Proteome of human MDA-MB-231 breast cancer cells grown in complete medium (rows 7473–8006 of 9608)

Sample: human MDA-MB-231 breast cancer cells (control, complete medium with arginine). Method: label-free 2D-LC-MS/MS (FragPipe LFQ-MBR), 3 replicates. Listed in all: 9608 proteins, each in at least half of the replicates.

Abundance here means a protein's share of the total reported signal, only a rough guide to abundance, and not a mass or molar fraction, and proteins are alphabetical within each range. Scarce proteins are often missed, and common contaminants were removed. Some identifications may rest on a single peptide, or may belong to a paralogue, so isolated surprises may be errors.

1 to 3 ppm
AASDH (Beta-alanine-activating enzyme); ABCC10 (ATP-binding cassette sub-family C member 10); ABHD5 (1-acylglycerol-3-phosphate O-acyltransferase ABHD5); ABITRAM (Protein Abitram); ABLIM3 (Actin-binding LIM protein 3); ACSM3 (Acyl-coenzyme A synthetase ACSM3, mitochondrial); ADCY3 (Adenylate cyclase type 3); ADRB2 (Beta-2 adrenergic receptor); AFAP1L1 (Actin filament-associated protein 1-like 1); AGAP1 (Arf-GAP with GTPase, ANK repeat and PH domain-containing protein 1); AGGF1 (Angiogenic factor with G patch and FHA domains 1); ALDH1A3 (Retinaldehyde dehydrogenase 3); ALG12 (Dol-P-Man:Man(7)GlcNAc(2)-PP-Dol alpha-1,6-mannosyltransferase); ALG14 (UDP-N-acetylglucosamine transferase subunit ALG14); ALKBH7 (Alpha-ketoglutarate-dependent dioxygenase alkB homolog 7, mitochondrial); ALS2 (Alsin); ALS2CL (ALS2 C-terminal-like protein); AMDHD1 (Probable imidazolonepropionase); AMMECR1 (Nuclear protein AMMECR1); AMN1 (Protein AMN1 homolog); AMOT (Angiomotin); ANGPTL2 (Angiopoietin-related protein 2); ANKRD26 (Ankyrin repeat domain-containing protein 26); ANKRD46 (Ankyrin repeat domain-containing protein 46); AP5M1 (AP-5 complex subunit mu-1); APOL3 (Apolipoprotein L3); ARHGAP11A (Rho GTPase-activating protein 11A); ARHGAP12 (Rho GTPase-activating protein 12); ARHGAP22 (Rho GTPase-activating protein 22).
ARV1 (Protein ARV1); AS3MT (Arsenite methyltransferase); ASB13 (Ankyrin repeat and SOCS box protein 13); ASH1L (Histone-lysine N-methyltransferase ASH1L); ATAD3C (ATPase family AAA domain-containing protein 3C); AXIN1 (Axin-1); B3GNTL1 (Queuosine-tRNA galactosyltransferase); BARD1 (BRCA1-associated RING domain protein 1); BCL3 (B-cell lymphoma 3 protein); BCOR (BCL-6 corepressor); BDP1 (Transcription factor TFIIIB component B'' homolog); BICRAL (BRD4-interacting chromatin-remodeling complex-associated protein-like); BMPR1A (Bone morphogenetic protein receptor type-1A); BNIP3L (BCL2/adenovirus E1B 19 kDa protein-interacting protein 3-like); BRCA1 (Breast cancer type 1 susceptibility protein); BRCA2 (Breast cancer type 2 susceptibility protein); BTBD2 (BTB/POZ domain-containing protein 2); BTBD9 (BTB/POZ domain-containing protein 9); BTG1 (Protein BTG1); C12orf57 (Protein C10); C16orf87 (UPF0547 protein C16orf87); C1orf43 (Protein C1orf43); C2CD3 (C2 domain-containing protein 3); C2orf68 (UPF0561 protein C2orf68); C3orf33 (Protein C3orf33); C6orf89 (Bombesin receptor-activated protein C6orf89); C8orf76 (Uncharacterized protein C8orf76); C9orf85 (Uncharacterized protein C9orf85); CABLES2 (CDK5 and ABL1 enzyme substrate 2).
CALHM2 (Calcium homeostasis modulator protein 2); CAPZB (F-actin-capping protein subunit beta); CBFA2T2 (Protein CBFA2T2); CBX2 (Chromobox protein homolog 2); CCDC77 (Coiled-coil domain-containing protein 77); CCDC92 (Coiled-coil domain-containing protein 92); CCT6B (T-complex protein 1 subunit zeta-2); CD99 (CD99 antigen); CDCA7L (Cell division cycle-associated 7-like protein); CDK8 (Cyclin-dependent kinase 8); CDKN1A (Cyclin-dependent kinase inhibitor 1); CDKN1C (Cyclin-dependent kinase inhibitor 1C); CDPF1 (Cysteine-rich DPF motif domain-containing protein 1); CEBPZOS (Protein CEBPZOS); CELSR1 (Cadherin EGF LAG seven-pass G-type receptor 1); CENPA (Histone H3-like centromeric protein A); CENPN (Centromere protein N); CENPT (Centromere protein T); CEP152 (Centrosomal protein of 152 kDa); CEP57 (Centrosomal protein of 57 kDa); CFAP410 (Cilia- and flagella-associated protein 410); CFAP418 (Cilia- and flagella-associated protein 418); CHD5 (Chromodomain-helicase-DNA-binding protein 5); CHD7 (Chromodomain-helicase-DNA-binding protein 7); CIBAR1 (CBY1-interacting BAR domain-containing protein 1); CLK1 (Dual specificity protein kinase CLK1); CLN5 (Bis(monoacylglycero)phosphate synthase CLN5); CLN6 (Ceroid-lipofuscinosis neuronal protein 6); CLSPN (Claspin).
CLUAP1 (Clusterin-associated protein 1); CNKSR2 (Connector enhancer of kinase suppressor of ras 2); COL18A1 (Collagen alpha-1(XVIII) chain); COQ10B (Coenzyme Q-binding protein COQ10 homolog B, mitochondrial); CREB3L1 (Cyclic AMP-responsive element-binding protein 3-like protein 1); CREBZF (CREB/ATF bZIP transcription factor); CRIPT (Cysteine-rich PDZ-binding protein); CROT (Peroxisomal carnitine O-octanoyltransferase); CRPPA (D-ribitol-5-phosphate cytidylyltransferase); CTDSP1 (Carboxy-terminal domain RNA polymerase II polypeptide A small phosphatase 1); CTSS (Cathepsin S); CYP2U1 (Cytochrome P450 2U1); DAAM2 (Disheveled-associated activator of morphogenesis 2); DCBLD1 (Discoidin, CUB and LCCL domain-containing protein 1); DDHD2 (Triacylglycerol hydrolase DDHD2); DDX11 (ATP-dependent DNA helicase DDX11); DEF8 (Differentially expressed in FDCP 8 homolog); DENND4B (DENN domain-containing protein 4B); DEPDC1 (DEP domain-containing protein 1A); DGKD (Diacylglycerol kinase delta); DHDDS (Dehydrodolichyl diphosphate synthase complex subunit DHDDS); DHRS2 (Dehydrogenase/reductase SDR family member 2, mitochondrial); DIP2C (Disco-interacting protein 2 homolog C); DNAL1 (Dynein axonemal light chain 1); DNASE1L1 (Deoxyribonuclease-1-like 1); DPH7 (Diphthine methyltransferase); DTWD1 (tRNA-uridine aminocarboxypropyltransferase 1); DTX3 (Probable E3 ubiquitin-protein ligase DTX3); DYNC2LI1 (Cytoplasmic dynein 2 light intermediate chain 1).
DZIP3 (E3 ubiquitin-protein ligase DZIP3); E4F1 (Transcription factor E4F1); EFNB2 (Ephrin-B2); EIF4EBP2 (Eukaryotic translation initiation factor 4E-binding protein 2); ELFN2 (Protein phosphatase 1 regulatory subunit 29); ELL2 (RNA polymerase II elongation factor ELL2); EMP3 (Epithelial membrane protein 3); ENC1 (Ectoderm-neural cortex protein 1); ENGASE (Cytosolic endo-beta-N-acetylglucosaminidase); ENST00000217961.4; ENST00000244601.3; ENST00000253110.11; ENST00000262301.11; ENST00000264998.3; ENST00000288561.8; ENST00000299328.5; ENST00000303743.5; ENST00000309234.6; ENST00000313382.9; ENST00000327578.8; ENST00000330014.6; ENST00000333834.4; ENST00000336378.4; ENST00000342159.4; ENST00000343315.5; ENST00000344416.5; ENST00000344663.3; ENST00000346315.3; ENST00000350997.7.
ENST00000355294.4; ENST00000355740.2; ENST00000356253.5; ENST00000359564.2; ENST00000361492.4; ENST00000366985.1; ENST00000371502.4; ENST00000372504.1; ENST00000377666.4; ENST00000381250.4; ENST00000392048.3; ENST00000394554.1; ENST00000397781.3; ENST00000401769.3; ENST00000403813.2; ENST00000411587.2; ENST00000415788.2; ENST00000423381.1; ENST00000430974.2; ENST00000431606.2; ENST00000445996.2; ENST00000452307.2; ENST00000455029.2; ENST00000455342.2; ENST00000511049.1; ENST00000518815.1; ENST00000524892.2; ENST00000527034.1; ENST00000541076.2.
ENST00000541711.1; ENST00000544171.1; ENST00000555028.1; ENST00000559911.1; ENST00000567016.1; ENST00000585744.1; ENST00000608372.1; ENTPD6 (Ectonucleoside triphosphate diphosphohydrolase 6); EPB41L4B (Band 4.1-like protein 4B); EPC2 (Enhancer of polycomb homolog 2); EPCAM (Epithelial cell adhesion molecule); ERCC8 (DNA excision repair protein ERCC-8); ETV3 (ETS translocation variant 3); EXO1 (Exonuclease 1); EXTL2 (Exostosin-like 2); FAM117B (Protein FAM117B); FAM161A (Protein FAM161A); FAM200C (Protein FAM200C); FAM83D (Protein FAM83D); FASTKD3 (FAST kinase domain-containing protein 3, mitochondrial); FBXL12 (F-box/LRR-repeat protein 12); FBXL2 (F-box/LRR-repeat protein 2); FBXL3 (F-box/LRR-repeat protein 3); FBXL4 (F-box/LRR-repeat protein 4); FBXO33 (F-box only protein 33); FBXW7 (F-box/WD repeat-containing protein 7); FHOD3 (FH1/FH2 domain-containing protein 3); FIGNL1 (Fidgetin-like protein 1); FIRRM (FIGNL1-interacting regulator of recombination and mitosis).
FLRT2 (Leucine-rich repeat transmembrane protein FLRT2); FN3K (Fructosamine-3-kinase); FOXO1 (Forkhead box protein O1); FRS2 (Fibroblast growth factor receptor substrate 2); FZR1 (Fizzy-related protein homolog); GAB1 (GRB2-associated-binding protein 1); GABARAPL1 (Gamma-aminobutyric acid receptor-associated protein-like 1); GABPB2 (GA-binding protein subunit beta-2); GANC (Neutral alpha-glucosidase C); GEN1 (Flap endonuclease GEN homolog 1); GFOD2 (Glucose-fructose oxidoreductase domain-containing protein 2); GID4 (Glucose-induced degradation protein 4 homolog); GLRX2 (Glutaredoxin-2, mitochondrial); GNPTG (N-acetylglucosamine-1-phosphotransferase subunit gamma); GPRC5B (G-protein coupled receptor family C group 5 member B); GPSM2 (G-protein-signaling modulator 2); GPSM3 (G-protein-signaling modulator 3); GRAMD1A (Protein Aster-A); GRAMD4 (GRAM domain-containing protein 4); GREB1 (Protein GREB1); GRID2 (Glutamate receptor ionotropic, delta-2); GTPBP8 (GTP-binding protein 8); H1-6 (Histone H1t); H2AFY2; HES1 (Transcription factor HES-1); HEXD (Hexosaminidase D); HEXIM2 (Protein HEXIM2); HLA-F (HLA class I histocompatibility antigen, alpha chain F); HMGXB3 (HMG domain-containing protein 3).
HPSE (Heparanase); IDS (Iduronate 2-sulfatase); IFI27L2 (Interferon alpha-inducible protein 27-like protein 2); IFT122 (Intraflagellar transport protein 122 homolog); IFT22 (Intraflagellar transport protein 22 homolog); IFT80 (Intraflagellar transport protein 80 homolog); IL15RA (Interleukin-15 receptor subunit alpha); IL17RA (Interleukin-17 receptor A); ILRUN (Protein ILRUN); INO80B (INO80 complex subunit B); INO80C (INO80 complex subunit C); IPMK (Inositol polyphosphate multikinase); IREB2 (Iron-responsive element-binding protein 2); ITGB3 (Integrin beta-3); ITGB3BP (Centromere protein R); ITM2B (Integral membrane protein 2B); ITPKB (Inositol-trisphosphate 3-kinase B); JARID2 (Protein Jumonji); KANSL2 (KAT8 regulatory NSL complex subunit 2); KCTD13 (BTB/POZ domain-containing adapter for CUL3-mediated RhoA degradation protein 1); KHK (Ketohexokinase); KIAA0930 (Uncharacterized protein KIAA0930); KLF13 (Krueppel-like factor 13); KLF3 (Krueppel-like factor 3); KLHL42 (Kelch-like protein 42); KLHL8 (Kelch-like protein 8); KMT2C (Histone-lysine N-methyltransferase 2C); KRIT1 (Krev interaction trapped protein 1); KXD1 (KxDL motif-containing protein 1).
LATS2 (Serine/threonine-protein kinase LATS2); LAYN (Layilin); LCORL (Ligand-dependent nuclear receptor corepressor-like protein); LIN37 (Protein lin-37 homolog); LONRF3 (LON peptidase N-terminal domain and RING finger protein 3); LPAR1 (Lysophosphatidic acid receptor 1); LRCH2 (Leucine-rich repeat and calponin homology domain-containing protein 2); LRP6 (Low-density lipoprotein receptor-related protein 6); MAGED4 (Melanoma-associated antigen D4); MAMLD1 (Mastermind-like domain-containing protein 1); MAN2A2 (Alpha-mannosidase 2x); MANEA (Glycoprotein endo-alpha-1,2-mannosidase); MANEAL (Glycoprotein endo-alpha-1,2-mannosidase-like protein); MAP3K11 (Mitogen-activated protein kinase kinase kinase 11); MAP3K3 (Mitogen-activated protein kinase kinase kinase 3); MAP3K6 (Mitogen-activated protein kinase kinase kinase 6); MAPK12 (Mitogen-activated protein kinase 12); MB (Myoglobin); MBTPS2 (Membrane-bound transcription factor site-2 protease); MCEE (Methylmalonyl-CoA epimerase, mitochondrial); MCM10 (Protein MCM10 homolog); MCOLN1 (Mucolipin-1); MDK (Midkine); MEA1 (Male-enhanced antigen 1); MECOM (Histone-lysine N-methyltransferase MECOM); MFSD12 (Major facilitator superfamily domain-containing protein 12); MFSD14B (Hippocampus abundant transcript-like protein 1); MFSD9 (Major facilitator superfamily domain-containing protein 9); MICB (MHC class I polypeptide-related sequence B).
MIER2 (Mesoderm induction early response protein 2); MMP15 (Matrix metalloproteinase-15); MSL2 (E3 ubiquitin-protein ligase MSL2); MTBP (Mdm2-binding protein); MTCL3 (Microtubule cross-linking factor 3); MTHFSD (Methenyltetrahydrofolate synthase domain-containing protein); MTRES1 (Mitochondrial transcription rescue factor 1); NAT8L (N-acetylaspartate synthetase); NCF2 (Neutrophil cytosol factor 2); NDUFB2 (NADH dehydrogenase [ubiquinone] 1 beta subcomplex subunit 2, mitochondrial); NEBL (Nebulette); NET1 (Neuroepithelial cell-transforming gene 1 protein); NEU3 (Sialidase-3); NEXN (Nexilin); NFATC2IP (NFATC2-interacting protein); NFATC4 (Nuclear factor of activated T-cells, cytoplasmic 4); NLRX1 (NLR family member X1); NPRL2 (GATOR1 complex protein NPRL2); NR1H2 (Oxysterols receptor LXR-beta); NR2F6 (Nuclear receptor subfamily 2 group F member 6); NSD3 (Histone-lysine N-methyltransferase NSD3); NUDT14 (Uridine diphosphate glucose pyrophosphatase NUDT14); NUS1 (Dehydrodolichyl diphosphate synthase complex subunit NUS1); OSER1 (Oxidative stress-responsive serine-rich protein 1); OTUD1 (OTU domain-containing protein 1); PAFAH2 (Platelet-activating factor acetylhydrolase 2, cytoplasmic); PATZ1 (POZ-, AT hook-, and zinc finger-containing protein 1); PCDHGB2 (Protocadherin gamma-B2); PCGF5 (Polycomb group RING finger protein 5).
PDE10A (cAMP and cAMP-inhibited cGMP 3',5'-cyclic phosphodiesterase 10A); PDGFRB (Platelet-derived growth factor receptor beta); PEX10 (Peroxisome biogenesis factor 10); PFKFB4 (6-phosphofructo-2-kinase/fructose-2,6-bisphosphatase 4); PHF20 (PHD finger protein 20); PIAS3 (E3 SUMO-protein ligase PIAS3); PIGA (Phosphatidylinositol N-acetylglucosaminyltransferase subunit A); PIGH (Phosphatidylinositol N-acetylglucosaminyltransferase subunit H); PIGO (GPI ethanolamine phosphate transferase 3, catalytic subunit); PIGX (GPI alpha-1,4-mannosyltransferase I, stabilizing subunit); PLCB2 (1-phosphatidylinositol 4,5-bisphosphate phosphodiesterase beta-2); PLXNA3 (Plexin-A3); POGLUT2 (Protein O-glucosyltransferase 2); PPARD (Peroxisome proliferator-activated receptor delta); PPARG (Peroxisome proliferator-activated receptor gamma); PPFIA3 (Liprin-alpha-3); PPIC (Peptidyl-prolyl cis-trans isomerase C); PPP1R13B (Apoptosis-stimulating of p53 protein 1); PPP1R15A (Protein phosphatase 1 regulatory subunit 15A); PPP1R9A (Neurabin-1); PPP2R3B (Serine/threonine-protein phosphatase 2A regulatory subunit B'' subunit beta); PPP2R3C (Serine/threonine-protein phosphatase 2A regulatory subunit B'' subunit gamma); PPP3CC (Serine/threonine-protein phosphatase 2B catalytic subunit gamma isoform); PPRC1 (Peroxisome proliferator-activated receptor gamma coactivator-related protein 1); PRDM2 (PR domain zinc finger protein 2); PRELID3B (PRELI domain containing protein 3B); PRICKLE3 (Prickle planar cell polarity protein 3); PRKAB2 (5'-AMP-activated protein kinase subunit beta-2); PRKCZ (Protein kinase C zeta type).
PROCR (Endothelial protein C receptor); PROSER1 (Proline and serine-rich protein 1); PRR3 (Proline-rich protein 3); PSEN2 (Presenilin-2); PTPN13 (Tyrosine-protein phosphatase non-receptor type 13); PWWP2B (PWWP domain-containing protein 2B); PXDC1 (PX domain-containing protein 1); RAD51B (DNA repair protein RAD51 homolog 2); RAD54B (DNA repair and recombination protein RAD54B); RAD9A (Cell cycle checkpoint control protein RAD9A); RADX (RPA-related protein RADX); RASSF1 (Ras association domain-containing protein 1); RBM23 (Probable RNA-binding protein 23); RBM47 (RNA-binding protein 47); RECK (Reversion-inducing cysteine-rich protein with Kazal motifs); RFWD3 (E3 ubiquitin-protein ligase RFWD3); RFXANK (DNA-binding protein RFXANK); RGPD2 (RANBP2-like and GRIP domain-containing protein 2); RGPD5 (RANBP2-like and GRIP domain-containing protein 5/6); RGS20 (Regulator of G-protein signaling 20); RILP (Rab-interacting lysosomal protein); RLIM (E3 ubiquitin-protein ligase RLIM); RNF138 (E3 ubiquitin-protein ligase RNF138); RNLS (Renalase); RTN2 (Reticulon-2); RTTN (Rotatin); RUNDC1 (RUN domain-containing protein 1); RWDD2B (RWD domain-containing protein 2B); S100A2 (Protein S100-A2).
SAMD9L (Sterile alpha motif domain-containing protein 9-like); SCLT1 (Sodium channel and clathrin linker 1); SDHAF3 (Succinate dehydrogenase assembly factor 3, mitochondrial); SECISBP2 (Selenocysteine insertion sequence-binding protein 2); SENP2 (Sentrin-specific protease 2); SENP6 (Sentrin-specific protease 6); SERF1A (Small EDRK-rich factor 1); SETD1B (Histone-lysine N-methyltransferase SETD1B); SGO2 (Shugoshin 2); SGSM2 (Small G protein signaling modulator 2); SH2B1 (SH2B adapter protein 1); SH3BP5 (SH3 domain-binding protein 5); SHLD2 (Shieldin complex subunit 2); SHROOM4 (Protein Shroom4); SIMC1 (SUMO-interacting motif-containing protein 1); SIRT3 (NAD-dependent protein deacetylase sirtuin-3, mitochondrial); SIRT7 (NAD-dependent protein deacetylase sirtuin-7); SKP2 (S-phase kinase-associated protein 2); SLC16A1 (Monocarboxylate transporter 1); SLC25A16 (Solute carrier family 25 member 16); SLC25A21 (Mitochondrial 2-oxodicarboxylate carrier); SLC25A29 (Mitochondrial basic amino acids transporter); SLC25A30 (Kidney mitochondrial carrier protein 1); SLC25A35 (Solute carrier family 25 member 35); SLC26A6 (Solute carrier family 26 member 6); SLC35G2 (Solute carrier family 35 member G2); SLC38A7 (Sodium-coupled neutral amino acid transporter 7); SLC45A3 (Solute carrier family 45 member 3); SLC49A4 (Solute carrier family 49 member 4).
SLC6A9 (Sodium- and chloride-dependent glycine transporter 1); SLC9A8 (Sodium/hydrogen exchanger 8); SLF2 (SMC5-SMC6 complex localization factor protein 2); SLX4IP (Protein SLX4IP); SNX21 (Sorting nexin-21); SNX29 (Sorting nexin-29); SPATA33 (Spermatogenesis-associated protein 33); SPHK1 (Sphingosine kinase 1); SPIN2B (Spindlin-2B); SPINT1 (Kunitz-type protease inhibitor 1); SPOP (Speckle-type POZ protein); SPRED2 (Sprouty-related, EVH1 domain-containing protein 2); SRR (Serine racemase); SSX2IP (Afadin- and alpha-actinin-binding protein); ST3GAL4 (CMP-N-acetylneuraminate-beta-galactosamide-alpha-2,3-sialyltransferase 4); STARD8 (StAR-related lipid transfer protein 8); STK16 (Serine/threonine-protein kinase 16); STYX (Serine/threonine/tyrosine-interacting protein); SUFU (Suppressor of fused homolog); SULT1A4 (Sulfotransferase 1A4); SUV39H1 (Histone-lysine N-methyltransferase SUV39H1); SYTL2 (Synaptotagmin-like protein 2); TAB3 (TGF-beta-activated kinase 1 and MAP3K7-binding protein 3); TAF9B (Transcription initiation factor TFIID subunit 9B); TAOK2 (Serine/threonine-protein kinase TAO2); TARS3 (Threonine--tRNA ligase 2, cytoplasmic); TCF3 (Transcription factor E2-alpha); TEC (Tyrosine-protein kinase Tec); TEDC1 (Tubulin epsilon and delta complex protein 1).
TERF1 (Telomeric repeat-binding factor 1); TFPI (Tissue factor pathway inhibitor); TGFA (Protransforming growth factor alpha); THSD4 (Thrombospondin type-1 domain-containing protein 4); TIMM17A (Mitochondrial import inner membrane translocase subunit Tim17-A); TLR2 (Toll-like receptor 2); TMC8 (Transmembrane channel-like protein 8); TMCC1 (Transmembrane and coiled-coil domains protein 1); TMEM102 (Transmembrane protein 102); TMEM132A (Transmembrane protein 132A); TMEM143 (Transmembrane protein 143); TMEM156 (Transmembrane protein 156); TMEM222 (Transmembrane protein 222); TMEM260 (Protein O-mannosyl-transferase TMEM260); TMEM268 (Transmembrane protein 268); TMEM54 (Transmembrane protein 54); TMOD2 (Tropomodulin-2); TMSB15A (Thymosin beta-15A); TNRC18 (Trinucleotide repeat-containing gene 18 protein); TNS2 (Tensin-2); TOP3A (DNA topoisomerase 3-alpha); TPCN2 (Two pore channel protein 2); TRAF3IP1 (TRAF3-interacting protein 1); TRIB3 (Tribbles homolog 3); TRIM39 (E3 ubiquitin-protein ligase TRIM39); TRIM59 (Tripartite motif-containing protein 59); TRIM8 (E3 ubiquitin-protein ligase TRIM8); TRPM7 (Transient receptor potential cation channel subfamily M member 7); TSPAN8 (Tetraspanin-8).
TSPYL2 (Testis-specific Y-encoded-like protein 2); TTC3 (E3 ubiquitin-protein ligase TTC3); TTC9 (Tetratricopeptide repeat protein 9A); TTYH3 (Protein tweety homolog 3); TYMP (Thymidine phosphorylase); UBL3 (Ubiquitin-like protein 3); UQCC4 (Ubiquinol-cytochrome c reductase complex assembly factor 4); UQCC5 (Ubiquinol-cytochrome c reductase complex assembly factor 5); USP1 (Ubiquitin carboxyl-terminal hydrolase 1); USP12 (Ubiquitin carboxyl-terminal hydrolase 12); USP30 (Ubiquitin carboxyl-terminal hydrolase 30); USP42 (Ubiquitin carboxyl-terminal hydrolase 42); VCF1 (Protein VCF1); VRK3 (Serine/threonine-protein kinase VRK3); VSIR (V-type immunoglobulin domain-containing suppressor of T-cell activation); WDR53 (WD repeat-containing protein 53); WDR81 (WD repeat-containing protein 81); WRAP73 (WD repeat-containing protein WRAP73); WWP1 (NEDD4-like E3 ubiquitin-protein ligase WWP1); XBP1 (X-box-binding protein 1); XYLT2 (Xylosyltransferase 2); YDJC (Carbohydrate deacetylase); YIPF2 (Protein YIPF2); ZBTB2 (Zinc finger and BTB domain-containing protein 2); ZBTB33 (Transcriptional regulator Kaiso); ZBTB38 (Zinc finger and BTB domain-containing protein 38); ZBTB41 (Zinc finger and BTB domain-containing protein 41); ZBTB48 (Zinc finger and BTB domain-containing protein 48); ZBTB5 (Zinc finger and BTB domain-containing protein 5).
ZC3H12C (Probable ribonuclease ZC3H12C); ZC3H3 (Zinc finger CCCH domain-containing protein 3); ZCCHC24 (Zinc finger CCHC domain-containing protein 24); ZFAND2B (AN1-type zinc finger protein 2B); ZFAT (Zinc finger protein ZFAT); ZGRF1 (5'-3' DNA helicase ZGRF1); ZNF146 (Zinc finger protein OZF); ZNF277 (Zinc finger protein 277); ZNF280D (Zinc finger protein 280D); ZNF319 (Zinc finger protein 319); ZNF532 (Zinc finger protein 532); ZNF618 (Zinc finger protein 618); ZNF639 (Zinc finger protein 639); ZNF654 (Zinc finger protein 654); ZNF672 (Zinc finger protein 672); ZNRF2 (E3 ubiquitin-protein ligase ZNRF2); ZXDB (Zinc finger X-linked protein ZXDB); ZZZ3 (ZZ-type zinc finger-containing protein 3).

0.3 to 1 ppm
ACTBL2 (Beta-actin-like protein 2); ALKBH1 (Nucleic acid dioxygenase ALKBH1); AP5B1 (AP-5 complex subunit beta-1); BAZ2B (Bromodomain adjacent to zinc finger domain protein 2B); DAAM1 (Disheveled-associated activator of morphogenesis 1); DNAJA4 (DnaJ homolog subfamily A member 4); DOCK9 (Dedicator of cytokinesis protein 9); ELK4 (ETS domain-containing protein Elk-4); ENST00000375258.4; ING2 (Inhibitor of growth protein 2); KATNBL1 (KATNB1-like protein 1); MAP3K21 (Mitogen-activated protein kinase kinase kinase 21); MBLAC1 (Metallo-beta-lactamase domain-containing protein 1); PLEKHJ1 (Pleckstrin homology domain-containing family J member 1); PLIN4 (Perilipin-4); RNF130 (E3 ubiquitin-protein ligase RNF130); RNF187 (E3 ubiquitin-protein ligase RNF187).
SCMH1 (Polycomb protein SCMH1); TNK2 (Activated CDC42 kinase 1); VASN (Vasorin); ZBTB20 (Zinc finger and BTB domain-containing protein 20); ZBTB43 (Zinc finger and BTB domain-containing protein 43); ZNF827 (Zinc finger protein 827).